**Trypanosoma cruzi Tc00.1047053507159.30 – Uncharacterized protein**

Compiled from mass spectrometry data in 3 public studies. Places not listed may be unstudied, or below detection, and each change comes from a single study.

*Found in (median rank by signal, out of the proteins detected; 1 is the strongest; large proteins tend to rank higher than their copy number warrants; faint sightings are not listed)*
- cultured cells; no. 190 of 1900 (1 study)
- cultured cells; no. 700 of 2600 (2 studies, 370 to 1000)
- epimastigotes; no. 2000 of 7500 (1 study)
- cultured cells (Trypanosoma cruzi with Rattus norvegicus); no. 1300 of 3100 (1 study)
- trypomastigotes; no. 1900 of 3400 (1 study)
- amastigotes; no. 2700 of 4700 (1 study)

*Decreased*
- cell-derived trypomastigotes vs epimastigotes [Trypanosoma cruzi Sylvio X10 cell culture-derived trypomastigotes from infected H9-C2 cardiomyocyte cultures vs Trypanosoma cruzi Sylvio X10 epimastigotes from axenic culture]: 1.7× (n=4)